Protein FMP25, mitochondrial (FMP25) in Saccharomyces cerevisiae

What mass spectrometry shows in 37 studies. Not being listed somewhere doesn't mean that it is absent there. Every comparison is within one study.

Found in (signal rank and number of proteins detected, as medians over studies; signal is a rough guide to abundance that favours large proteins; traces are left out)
  cultured cells: #1900 of 3900 (20 studies, middle half 1600 to 2400)
  colonies: #1700 of 2500 (1 study)

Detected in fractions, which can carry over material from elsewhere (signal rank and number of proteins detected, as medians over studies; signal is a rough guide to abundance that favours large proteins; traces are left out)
  cultured cells, ER membranes, Elo3 immunoisolation: #460 of 2100 (1 study)
  cultured cells, ER membranes, Rtn1 immunoisolation: #480 of 2300 (1 study)
  cultured cells, carbonate-washed membranes: #590 of 2900 (1 study)
  cultured cells, mitochondria: #680 of 2700 (6 studies, 180 to 1100)
  cultured cells, vacuolar membrane: #770 of 2600 (1 study)

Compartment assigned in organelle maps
  mitochondrion: yeast cells

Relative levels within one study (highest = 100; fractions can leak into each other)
  fractions of cultured cells: carbonate-washed membranes 100, ER membranes, Rtn1 immunoisolation 90, crude membranes 42, whole 28
  fractions of cultured cells: 1,000 g pellet 100, 3,000 g pellet 94, 6,000 g pellet 30, 24,000 g pellet 20

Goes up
  tunicamycin (4 h) vs untreated, in wild-type Saccharomyces cerevisiae cells grown in SCD medium: 2.2x (n=4)
  rpn4 deletion vs wild type, both untreated, in wild-type Saccharomyces cerevisiae cells grown in SCD medium: 2x (n=4)
  ethanol vs glucose as carbon source, wild type, in Saccharomyces cerevisiae cells: 2.7x (n=4)

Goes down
  42 °C for 30 min then recovery at 25 °C vs 25 °C, in soluble fraction of Saccharomyces cerevisiae cultures: 7.8x (n=3)
  nitrogen limitation (C/N 30) vs carbon limitation, in Saccharomyces cerevisiae chemostat cultures at dilution rate 0.2 per hour: 1.5x (n=2)
  nitrogen limitation (C/N 50) vs carbon limitation, in Saccharomyces cerevisiae chemostat cultures at dilution rate 0.2 per hour: 2x (n=2)
  nitrogen limitation (C/N 115) vs carbon limitation, in Saccharomyces cerevisiae chemostat cultures at dilution rate 0.2 per hour: 2.4x (n=2)
  ups1Δ vs wild type, in Saccharomyces cerevisiae cells grown in synthetic complete glucose medium: 2.3x (n=4)
  desiccated and rehydrated soluble fraction vs total lysate, in clarified lysate of Saccharomyces cerevisiae BY4742 cells from log-phase culture: quantified only in total lysate (n=3)

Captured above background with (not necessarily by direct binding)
  HA-PUB1 WT pull-down vs background control pull-down, in anti-HA pull-downs from Saccharomyces cerevisiae cell lysates: 5.5x (n=5)
  Phb1-ALFA pull-down vs untagged wild type, both treated with DSG, in anti-ALFA pull-downs from isolated mitochondria of Saccharomyces cerevisiae W303 strains: quantified only in Phb1 DSG (n=5)
  Mic60-PA pull-down vs untagged wild-type control, in Protein A affinity purifications from Saccharomyces cerevisiae mitochondria: 14x (n=4)
  Psd1-His vs untagged wild type, in Psd1-His containing complexes from mitochondria of Saccharomyces cerevisiae: 7.3x (n=4)
  intermembrane space APEX vs no APEX, wild type, in streptavidin pull-downs of biotinylated proteins from isolated mitochondria of Saccharomyces cerevisiae: 4.1x (n=4)

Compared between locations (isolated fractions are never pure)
  Elo3-isolated ER membranes vs whole cell lysate, in Saccharomyces cerevisiae cells expressing Elo3 bait grown in SCD complete medium: 5x higher (n=3)
  Rtn1-isolated ER membranes vs whole cell lysate, in Saccharomyces cerevisiae cells expressing Rtn1 bait grown in SCD complete medium: 4.4x higher (n=3)